Mus musculus Cpsf2, Cleavage and polyadenylation specificity factor subunit 2 [O35218]

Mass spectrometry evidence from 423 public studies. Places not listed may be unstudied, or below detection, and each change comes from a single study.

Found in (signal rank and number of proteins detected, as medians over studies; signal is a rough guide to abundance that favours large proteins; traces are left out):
- thoracic aorta  #630 of 7900 (1 study)
- T-cell blasts  #610 of 4100 (1 study)
- activated CD4+ T cells  #670 of 4600 (2 studies, 610 to 720)
- retinal progenitor cells  #690 of 4700 (1 study)
- lymph node T cells  #850 of 7000 (1 study)
- bone marrow pro/pre-B cells  #670 of 4200 (1 study)
- B cells  #810 of 6000 (3 studies, 780 to 1200)
- activated B cells  #950 of 7800 (2 studies, 780 to 1100)
- embryo head  #960 of 7400 (1 study)
- Hoxb8 progenitor cells  #780 of 4800 (1 study)
- spermatocytes  #990 of 7000 (1 study)
- blood progenitor cells  #1100 of 8300 (1 study)
- spleen B cells  #930 of 5900 (2 studies, 890 to 980)
- Ba/F3 cells  #910 of 4900 (3 studies, 790 to 1200)
- preCFU-E bone marrow progenitors  #900 of 4400 (1 study)
- mIMCD-3 cells  #970 of 5100 (2 studies, 780 to 1200)
- LLC cells  #1000 of 5500 (1 study)
- spermatogonia  #1100 of 5900 (2 studies)
- small cell lung cancer cells  #1100 of 5700 (1 study)
- preMegE bone marrow progenitors  #930 of 4200 (1 study)
- ML-1 cells  #1200 of 7000 (1 study)
- kidney medullary cells  #1000 of 4200 (1 study)
- T cells  #1200 of 6100 (3 studies, 840 to 1500)
- round spermatids  #1200 of 6100 (2 studies, 950 to 1500)
- neocortex  #1100 of 5100 (1 study)
- GT1-7 cells  #1000 of 4200 (1 study)
- somites  #1400 of 7500 (1 study)
- anterior presomitic mesoderm  #1400 of 7500 (1 study)
- cytotoxic T cells  #1300 of 6600 (5 studies, 930 to 1500)
- MutuDC cells  #1300 of 6400 (1 study)
- spleen T cells  #980 of 3300 (1 study)
- hepatoma cells  #1600 of 8600 (1 study)
- naive CD4+ T cells  #1100 of 3800 (3 studies, 690 to 1400)
- activated splenocytes  #1200 of 5000 (1 study)
- posterior presomitic mesoderm  #1500 of 7400 (1 study)
- pluripotent stem cells  #1500 of 7000 (1 study)
- spinal cord macrophages  #1700 of 8400 (1 study)
- naive CD8+ T cells  #1300 of 4700 (2 studies, 960 to 1600)
- CD4+ T cells  #1600 of 7100 (7 studies, 950 to 2200)
- iKras PDAC cells  #1300 of 5100 (1 study)
- forebrain excitatory neurons  #1300 of 4700 (1 study)
- cortical neurons (Mus musculus with West Nile virus)  #1300 of 4800 (1 study)
- head  #1400 of 5800 (1 study)
- colon epithelium (Mus musculus with Citrobacter rodentium)  #1500 of 6300 (1 study)
- CD8+ T cells  #1500 of 6500 (15 studies, middle half 1200 to 1800)
- Th2 cells  #1600 of 7200 (2 studies, 1500 to 1700)
- B16-F10 cells  #1700 of 7400 (1 study)
- spinal cord stem cell cultures  #1400 of 4900 (1 study)
- neural stem cells  #1200 of 4000 (3 studies, 1100 to 1400)
- mini-oocytes  #1500 of 6000 (1 study)
- neural progenitor cells  #1400 of 4600 (2 studies, 1300 to 1400)
- muscle satellite cells  #1000 of 2700 (1 study)
- E0771 cells  #1600 of 6000 (1 study)
- AML cells  #1500 of 5600 (1 study)
- pre-B cells  #1100 of 3000 (2 studies, 1000 to 1200)
- forebrain  #1800 of 7600 (1 study)
- N9 microglia  #1700 of 6300 (1 study)
- inhibitory forebrain neurons  #1300 of 3800 (1 study)
- embryo  #1500 of 5400 (2 studies, 1300 to 1700)
- splenic CD4+ T cells  #860 of 1700 (1 study)
- marginal zone B cells  #1500 of 4900 (1 study)
- splenic marginal zone B cells  #1500 of 4900 (1 study)
- pancreatic epithelial cells  #1600 of 5400 (1 study)
- embryonic stem cells  #1500 of 5000 (25 studies, middle half 1300 to 1800)
- CGR8 cells  #1700 of 6000 (1 study)
- Neuro-2a cells  #1900 of 6900 (3 studies, 1700 to 2100)
- gastruloids  #1600 of 5000 (1 study)
- lung fibroblasts  #1900 of 7100 (1 study)
- microglia  #1800 of 6000 (9 studies, middle half 1700 to 2100)
- peritoneal mast cells  #1600 of 4700 (1 study)
- LM3 cells  #1800 of 5800 (1 study)
- CLU177 cells  #1500 of 4100 (1 study)
- embryonic cerebral cortex  #1900 of 6200 (2 studies, 1000 to 2700)
- Pfa1 embryonic fibroblasts  #1300 of 2800 (1 study)
- liver endothelial cells  #1500 of 4100 (1 study)
- NSC-34 cells  #1900 of 6300 (1 study)
- BV-2 cells  #1900 of 6200 (3 studies, 1500 to 3100)
- full-grown oocytes  #1500 of 3800 (2 studies, 1400 to 1600)
- lens fiber cells  #1200 of 2300 (1 study)
- immortalized macrophages  #1700 of 4900 (1 study)
- natural killer cells  #1700 of 4600 (2 studies, 1400 to 1900)
- thymus  #2200 of 7800 (3 studies, 1800 to 2400)
- lung adenocarcinoma cells  #1900 of 5500 (1 study)
- C2C12 cells  #1900 of 6100 (2 studies, 1200 to 2700)
- Hoxb8-derived neutrophils  #1600 of 3900 (1 study)
- brain endothelial cells  #2000 of 6400 (2 studies, 1700 to 2400)
- primary myoblasts  #1800 of 5000 (2 studies, 1100 to 2500)
- spinal cord neural stem cells  #1900 of 5400 (1 study)
- fibroblasts  #2000 of 6400 (2 studies, 2000 to 2100)
- bone marrow-derived macrophages  #2000 of 6200 (8 studies, middle half 1800 to 2800)
- induced regulatory T cells  #1600 of 3800 (1 study)
- IMG microglial cells  #2300 of 7700 (2 studies, 2100 to 2500)
- spleen  #2100 of 6600 (11 studies, middle half 1700 to 2400)
- γδT17 cells  #2000 of 6100 (1 study)
- MH22a cells  #2100 of 6300 (1 study)
- RAW264.7 cells  #1900 of 5300 (3 studies, 700 to 2400)
- immortalized bone marrow-derived macrophages  #1800 of 4400 (5 studies, 790 to 2500)
- diaphragm  #2100 of 6100 (1 study)
- MEF cells  #1900 of 5100 (1 study)
- colon epithelial cells  #2100 of 5800 (4 studies, 1600 to 2200)
- glomeruli  #2700 of 9700 (1 study)
- embryonic fibroblasts  #2100 of 5900 (22 studies, middle half 1900 to 2500)
- testis  #2100 of 5500 (8 studies, middle half 1800 to 2300)
- J774A.1 cells  #2100 of 5900 (1 study)
- intestinal organoids  #2000 of 5300 (2 studies, 1300 to 2800)
- Y1 cells  #1600 of 3400 (1 study)
- blastocyst  #1900 of 4400 (3 studies, 1400 to 2400)
- astrocytes  #2300 of 6800 (2 studies, 1800 to 2900)
- bone marrow inflammatory monocytes  #2300 of 6700 (1 study)
- cortical neurons  #2200 of 5800 (6 studies, 1100 to 3500)
- macrophages  #2100 of 5500 (2 studies, 1700 to 2600)
- peritoneal exudate cells  #2000 of 4700 (1 study)
- neuroblastoma tumor  #2700 of 8200 (2 studies, 2100 to 3300)
- ovary  #2400 of 6900 (2 studies, 2300 to 2600)
- B16 cells  #2200 of 5600 (1 study)
- pancreas  #2600 of 7900 (1 study)
- podocytes  #2200 of 5500 (2 studies, 2100 to 2300)
- dorsal root ganglion macrophages  #1300 of 1900 (1 study)
- lineage-negative bone marrow cells  #1900 of 4000 (1 study)
- splenic red pulp macrophages  #2400 of 6400 (1 study)
- Th17 cells  #2400 of 6000 (1 study)
- muscle stem cells  #2400 of 5900 (2 studies, 1800 to 2900)
- neural retina  #2400 of 6200 (2 studies, 2400 to 2500)
- cortical astrocytes  #2500 of 6500 (1 study)
- preosteoclasts  #2300 of 5600 (1 study)
- kidney glomerulus  #3000 of 8800 (1 study)
- tenocytes  #2500 of 6200 (1 study)
- KP-1 cells  #1900 of 3600 (1 study)
- glomerular endothelial cells  #2000 of 4000 (1 study)
- MIN6 cells  #2900 of 8300 (1 study)
- cerebral microvessels  #1600 of 2300 (1 study)
- pericytes  #2300 of 5000 (1 study)
- mesangial cells  #1900 of 3500 (1 study)
- pancreatic islets  #2800 of 7200 (4 studies, 2600 to 3100)
- bone marrow  #2600 of 6200 (3 studies, 1500 to 3200)
- cortical GFP-negative cells  #2100 of 3900 (2 studies, 2000 to 2200)
- pancreatic cancer organoids  #2400 of 5100 (1 study)
- colon  #3200 of 8800 (3 studies, 2300 to 4200)
- hepatocytes  #2900 of 7100 (2 studies, 2700 to 3100)
- ileum  #2700 of 6100 (1 study)
- NIH-3T3 cells  #2500 of 5300 (6 studies, 1800 to 3200)
- bone marrow neutrophils  #2200 of 4100 (2 studies, 2100 to 2400)
- skin fibroblasts  #2600 of 5400 (1 study)
- KPK cells  #2100 of 3700 (1 study)
- back skin  #2100 of 3600 (1 study)
- cardiac outflow tract  #2800 of 6200 (1 study)
- blood basophils  #2100 of 3700 (1 study)
- BMA3.1A7 cells  #2600 of 5500 (1 study)
- MII oocytes  #2500 of 5200 (3 studies, 1600 to 3000)
- hematopoietic progenitor cells  #2900 of 6600 (1 study)
- primary neurons  #3400 of 9200 (1 study)
- lung neutrophils  #2300 of 4200 (1 study)
- liver sinusoidal endothelial cells  #2900 of 6500 (1 study)
- pancreatic cancer cells  #3000 of 7100 (1 study)
- cancer-associated fibroblasts  #2700 of 5500 (1 study)
- AML12 cells  #2700 of 5800 (2 studies, 2600 to 2800)
- forearm bone  #2900 of 6400 (1 study)
- proximal colon  #2800 of 5900 (1 study)
- oocytes  #2200 of 3700 (3 studies, 1900 to 2500)
- distal colon  #2900 of 6000 (1 study)
- intestinal crypts  #2300 of 3800 (2 studies, 1900 to 2700)
- Pfa1 cells  #2400 of 4100 (1 study)
- glomerulus  #2700 of 5100 (4 studies, 2200 to 3300)
- lung tumor  #2700 of 5000 (2 studies, 1700 to 3800)
- femur  #3100 of 6200 (1 study)
- retina  #3100 of 6100 (5 studies, 2500 to 3500)
- intestinal epithelial cells  #3400 of 7300 (1 study)
- lung  #3300 of 6800 (10 studies, middle half 2900 to 3800)
- hippocampus  #3400 of 7000 (6 studies, 2500 to 4700)
- peritoneal macrophages  #3300 of 6800 (1 study)
- kidney  #3300 of 6700 (11 studies, middle half 2600 to 3800)
- sperm  #2600 of 4200 (1 study)
- osteoclasts  #2400 of 3400 (1 study)
- bEnd.3 cells  #3000 of 5300 (2 studies, 2600 to 3400)
- visceral adipose tissue  #3800 of 8700 (1 study)
- pelvis  #3200 of 6100 (1 study)
- paw skin  #3400 of 6900 (2 studies, 3100 to 3800)
- cerebral cortex  #3500 of 7000 (5 studies, 1700 to 4200)
- dentate gyrus granule cell layer  #2500 of 3700 (1 study)
- submandibular gland  #2600 of 3900 (1 study)
- blood myeloid cells  #3200 of 6000 (1 study)
- epididymal white adipose tissue  #3400 of 6700 (2 studies, 2900 to 4000)
- reprogrammed hepatocytes  #2600 of 3800 (1 study)
- subcutaneous adipose tissue  #3900 of 8700 (1 study)
- sublingual gland  #2600 of 3900 (1 study)
- bone marrow monocytes  #2700 of 4100 (1 study)
- Paneth cells  #2900 of 4600 (1 study)
- Paneth cells (Mus musculus with Salmonella enterica)  #2900 of 4600 (1 study)
- late 1-cell embryo  #3100 of 5200 (2 studies, 2900 to 3400)
- large intestine  #3700 of 7300 (1 study)
- small intestine epithelium  #2900 of 4200 (2 studies, 2400 to 3300)
- heart left ventricle  #3200 of 5100 (1 study)
- Hepa 1-6 cells  #3900 of 7800 (1 study)
- brown adipose tissue  #3600 of 6600 (2 studies, 3500 to 3700)
- liver  #3500 of 6000 (35 studies, middle half 3000 to 3800)
- morula  #3000 of 4300 (2 studies, 2200 to 3700)
- small intestine  #3500 of 6000 (2 studies, 3200 to 3800)
- heart  #3700 of 6500 (3 studies, 2900 to 4000)
- cerebellum  #3800 of 6600 (5 studies, 2900 to 4000)
- calvaria  #3200 of 4600 (1 study)
- brain  #4100 of 7400 (13 studies, middle half 3700 to 4300)
- stomach  #4200 of 7700 (3 studies, 3700 to 4200)
- dorsal root ganglion  #4500 of 8800 (2 studies, 3900 to 5100)
- gonadal white adipocytes  #4200 of 7600 (1 study)
- cultured microglia  #4100 of 7000 (1 study)
- striatum  #4400 of 7800 (3 studies, 3500 to 4400)
- hippocampal neurons  #4200 of 7300 (2 studies, 4000 to 4400)
- kidney tubules  #4000 of 6600 (1 study)
- thalamus  #4700 of 8800 (1 study)
- adipose tissue  #4100 of 6500 (1 study)
- prefrontal cortex  #4000 of 6200 (1 study)
- intestine  #4500 of 8000 (1 study)

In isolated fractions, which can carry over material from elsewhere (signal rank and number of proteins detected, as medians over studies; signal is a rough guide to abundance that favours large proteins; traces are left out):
- liver, nucleus  #190 of 2800 (1 study)
- embryonic fibroblasts, chromatin gradient fraction 2  #230 of 1900 (1 study)
- brain, nucleus  #310 of 3100 (1 study)
- brain, pericentric heterochromatin  #300 of 2800 (1 study)
- liver, pericentric heterochromatin  #270 of 2100 (1 study)
- pluripotent stem cells, chromatin  #460 of 5600 (1 study)
- T-cell blasts, T-cell immunological synaptosomes  #360 of 3300 (1 study)
- T-cell blasts, exosomes  #380 of 3500 (1 study)
- embryonic stem cells, nuclear extract  #400 of 3200 (2 studies, 360 to 430)
- pachytene/diplotene/diakinesis spermatocytes, chromatin  #380 of 2000 (1 study)
- embryonic stem cells, chromatin  #500 of 3500 (5 studies, 430 to 780)
- epiblast stem cells, chromatin  #550 of 4000 (1 study)
- early differentiated embryonic stem cells, chromatin  #590 of 4200 (1 study)
- C2C12 cells, nucleus  #690 of 5800 (1 study)
- embryonic stem cells, nucleus  #910 of 4200 (3 studies, 780 to 960)
- J774 macrophages, light membranes  #830 of 3100 (1 study)
- brain endothelial cells, extracellular vesicles  #1100 of 4900 (1 study)
- embryonic stem cells, mitotic chromosomes  #870 of 3100 (1 study)
- stem cells, chromatin  #1100 of 4600 (1 study)
- small intestinal epithelial cells, membranes  #1900 of 6400 (1 study)
- bone marrow, cytoplasm  #2200 of 7300 (1 study)
- bone marrow, membranes  #2400 of 8500 (1 study)

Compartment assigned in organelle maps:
- nucleus, non-chromatin  E14TG2a cells
- nucleus  liver

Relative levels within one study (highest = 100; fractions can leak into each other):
- spleen 100, thymus 42, kidney 41
- blastocyst 100, MII oocytes 75, late 1-cell embryo 58, 8-cell embryo 36, down to 4-cell embryo 30
- microglia 100, BV-2 cells 48, cultured microglia 14
- bone marrow 100, spleen 92, small intestine 69, large intestine 64, down to gonadal adipose tissue 39
- fractions of neural stem cells: nucleus 100, whole 29, cytosol 28
- fractions of 4T1 cells: small extracellular vesicles 100, large extracellular vesicles 51, blebbisomes 41, 2800 g pellet 31

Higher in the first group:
- decellularized extracellular matrix of colon from mice; DSS colitis day 80 vs healthy: 3.2-fold (n=5)
- EpCAM+ colonic epithelial cells sorted from distal colon of C57BL/6 mice; wild-type C. rodentium-attached cells (6 dpi) vs uninfected: 1.4-fold (n=3)
- EpCAM+ colonic epithelial cells sorted from distal colon of C57BL/6 mice; CRM12 C. rodentium-attached cells (6 dpi) vs uninfected: 1.3-fold (n=3)
- mouse embryonic fibroblasts and early iPSC colonies during reprogramming with Yamanaka factors; day 3 vs day 0 of reprogramming, wild-type: 1.6-fold (n=3)
- kidney of adult male C57BL/6 mice; sepsis-associated acute kidney injury vs sepsis without kidney injury, both 24 h after LPS: 2.5-fold (n=6)

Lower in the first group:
- B cells purified from lymph nodes of adult C57BL/6 mice; anti-IgM + IL-4 (40 h) vs naive: 1.6-fold (n=3)
- brain of C57BL/6J mice; 4 weeks vs 1 week of age: 1.6-fold (n=9)
- cultured early preimplantation embryos of mice; untreated culture for 12 h vs 0 h: 1.8-fold (n=2)
- neutrophils differentiated from mouse Hoxb8 cells for 4 days vs mouse Hoxb8 cell-derived progenitors, before differentiation; day 4 neutrophils vs day 0 progenitors, control cells: 2-fold (n=3)
- mini-gut organoids grown from mouse Lgr5+ intestinal stem cells in Matrigel; differentiated enterocyte-like state (Wnt inhibition with IWP-2) vs crypt-like state (Wnt stimulation with CHIR99021): 1.9-fold (n=3)
- mini-gut organoids grown in Matrigel from mouse Lgr5+ intestinal stem cells; differentiated (Wnt inhibition, IWP-2) vs crypt-like (Wnt stimulation, CHIR99021): 1.9-fold (n=3)
- J774.2 mouse macrophage cells; Mycobacterium tuberculosis infection (MOI 5, 24 h) vs uninfected: 3-fold (n=3)
- kidney of C57BL/6J mice; 4 weeks vs 1 week of age: 1.7-fold (n=10)
- mouse oocytes and preimplantation embryos; late 2-cell embryo vs late 1-cell embryo: 1.9-fold (n=3)
- cultured primary mouse mast cells; IL-4 vs untreated: 1.7-fold (n=4)
- cultured primary mouse mast cells; IgE and IL-4 vs untreated: 1.7-fold (n=4)

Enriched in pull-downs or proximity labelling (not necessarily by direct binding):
- brain tissue of wild-type and R6/2 Huntington's disease model mice, co-immunoprecipitation; anti-RBM5 rabbit antibody pull-down vs no-antibody control, wild type: 13-fold (n=4)
- anti-GFP pull-downs from mouse CAD cells; IRSp53-GFP pull-down vs GFP alone, both untreated: quantified only in IRSp53 untreated (n=5)
- anti-FLAG pull-downs from Eif4a2-knockout mouse embryonic stem cells; FLAG-Eif4a2 isoform 1 pull-down vs empty FLAG vector: quantified only in Eif4a2 iso1 (n=3)
- EU-RNA click-chemistry pull-downs from mouse embryonic stem cells; EU-labelled vs no-EU control, 6 h of NANOG degradation: 2.3-fold (n=3)
- streptavidin pull-downs from mouse embryonic stem cells; mTurbo-RBM7 (10 min biotin) vs untagged cells (10 min biotin): quantified only in RBM7 10 min (n=3)
- streptavidin pull-downs with biotinylated RNA oligonucleotides from lysate of mouse NSC-34 cells; Biotin-pd7SK pull-down vs scrambled Biotin-scr control: 15-fold (n=3)

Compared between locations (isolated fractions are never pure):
- Mus musculus bone marrow monocytes; CD11b-high vs CD11b-low precursors, both from control mice: 1.5-fold lower (n=4)
- Mus musculus; brain capillary fraction vs whole brain lysate: 2.5-fold higher (n=4)
- Mus musculus; isolated brain endothelial cells vs full brain tissue: 4.2-fold higher (n=4)
- Mus musculus; dorsal spinal cord vs dorsal root ganglia: 1.7-fold lower (n=6)
- fractions of E14 mouse embryonic stem cells; nuclear extract vs cytosolic fraction: 3-fold higher (n=2)
- Mus musculus; villi vs crypts, both pair-fed: 1.6-fold lower (n=7)
- Mus musculus nuclear extract; kidney vs liver, ZT4: 1.8-fold lower (n=3)
- Mus musculus nuclear extract; kidney vs liver, ZT7: 1.7-fold lower (n=3)
- Mus musculus nuclear extract; lung vs liver, ZT7: 2.3-fold lower (n=3)
- mouse neural stem cells; nucleus vs whole cell input: 3.4-fold higher (n=4)
- mouse neural stem cells; nucleus vs cytosol: 3.5-fold higher (n=4)
- Mus musculus; outer nuclear layer vs photoreceptor segments, in control mice: 4.7-fold higher (n=6)
- Mus musculus T-cell blasts; TIS vs parental cell lysate: 2.4-fold higher (n=3)
- Mus musculus T-cell blasts; exosomes vs parental cell lysate: 3.9-fold lower (n=3)
- Mus musculus T-cell blasts; exosomes vs parental cell lysate: 3-fold higher (n=3)
- Mus musculus; thymus vs spleen: 2.7-fold lower (n=3)